# GSTO1 (Glutathione S-transferase omega-1), Sus scrofa [Q9N1F5]

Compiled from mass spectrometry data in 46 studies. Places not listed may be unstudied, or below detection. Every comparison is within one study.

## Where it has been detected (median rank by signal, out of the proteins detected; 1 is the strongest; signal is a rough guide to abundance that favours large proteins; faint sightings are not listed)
- liver — #16 of 1500 (1 study)
- liver — #32 of 3700 (2 studies, 8 to 55)
- pancreas — #170 of 6500 (2 studies, 140 to 200)
- pancreatic ductal organoids — #230 of 8300 (1 study)
- kidney — #150 of 3300 (1 study)
- IPEC-J2 cells — #210 of 2000 (1 study)
- WSL cells — #280 of 3300 (2 studies, 200 to 360)
- IPEC-J2 cells (Sus scrofa with Salmonella enterica) — #230 of 2100 (1 study)
- lung — #350 of 4200 (2 studies, 340 to 360)
- jejunum — #320 of 3500 (1 study)
- lung — #380 of 4600 (1 study)
- left ventricle — #470 of 5000 (1 study)
- fermented sausage (Sus scrofa with Lactococcus lactis) — #300 of 1900 (1 study)
- distal colon — #400 of 3200 (1 study)
- stomach pylorus — #390 of 3000 (1 study)
- monocyte-derived macrophages — #95 of 170 (1 study)
- jejunum — #270 of 1300 (1 study)
- jejunum (Sus scrofa domesticus with Porcine epidemic diarrhea virus) — #270 of 1300 (1 study)
- granulosa cells — #470 of 3700 (2 studies, 390 to 560)
- monocyte-derived macrophages (Sus scrofa with Suid alphaherpesvirus 1) — #110 of 200 (1 study)
- caudate nucleus — #580 of 5100 (1 study)
- monocyte-derived macrophages (Sus scrofa with African swine fever virus) — #140 of 270 (1 study)
- duodenum — #500 of 3500 (1 study)
- lung upper lobe — #460 of 2900 (1 study)
- right ventricle — #630 of 5000 (1 study)
- endometrium — #640 of 5100 (1 study)
- right atrium — #650 of 5200 (1 study)
- cecum — #540 of 3500 (1 study)
- lung lower lobe — #520 of 3200 (1 study)
- left atrium — #670 of 5200 (1 study)
- peripheral blood mononuclear cells — #540 of 2800 (1 study)
- muscle satellite cells — #550 of 2700 (1 study)
- WSL-R cells — #210 of 390 (1 study)
- adenohypophysis — #590 of 2600 (1 study)
- heart left ventricle — #580 of 2400 (2 studies, 540 to 610)
- airway leukocytes — #620 of 2400 (1 study)
- longissimus dorsi muscle — #950 of 5100 (1 study)
- small intestine submucosa — #500 of 1300 (1 study)
- vocal fold — #550 of 1600 (1 study)
- heart — #530 of 1400 (1 study)
- skeletal muscle — #660 of 2100 (3 studies, 650 to 800)
- heart — #620 of 1700 (3 studies, 380 to 710)
- cerebral cortex — #1000 of 4600 (1 study)
- triceps brachii muscle — #480 of 950 (1 study)
- proximal colon — #1000 of 3500 (1 study)
- biceps femoris muscle — #530 of 910 (1 study)
- anterior pituitary cells — #1500 of 6400 (1 study)
- ileum — #1100 of 3300 (1 study)
- skeletal muscle (upper arm) — #820 of 1600 (1 study)
- blood plasma — #680 of 1000 (1 study)
- skeletal muscle (thigh) — #940 of 1700 (1 study)
- artery — #1000 of 2100 (1 study)
- stomach fundus — #1500 of 2400 (1 study)
- breast — #1400 of 2200 (1 study)

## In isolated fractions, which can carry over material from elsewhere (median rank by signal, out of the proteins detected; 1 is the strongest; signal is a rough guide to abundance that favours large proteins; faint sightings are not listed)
- liver, cytosol — #7 of 1300 (1 study)
- kidney, cytosol — #98 of 1600 (1 study)
- liver, microsomes — #80 of 1000 (2 studies, 57 to 100)
- seminal plasma, extracellular vesicles — #260 of 1700 (3 studies, 190 to 360)
- liver, microsomes — #280 of 1600 (1 study)
- gastric parietal cells, tubulovesicles — #570 of 2400 (1 study)
- gastric parietal cells, stimulation-associated vesicles — #610 of 2400 (1 study)

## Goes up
- blood plasma of female Yorkshire pigs depleted of abundant proteins, 36 h into the experiment | abdominal sepsis with early APRV vs sham laparotomy | 16× (n=4)
- longissimus dorsi muscle of large-body Lijiang pigs | 6 months vs 0 months old, large-body Lijiang pigs | 2.5× (n=3)
- longissimus dorsi muscle of small-body Lijiang pigs | 6 months vs 0 months old, small-body Lijiang pigs | 3.1× (n=3)

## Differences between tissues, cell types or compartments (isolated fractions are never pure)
- gastrointestinal mucus of adult pig | jejunum vs proximal colon | 1.5× higher (n=3)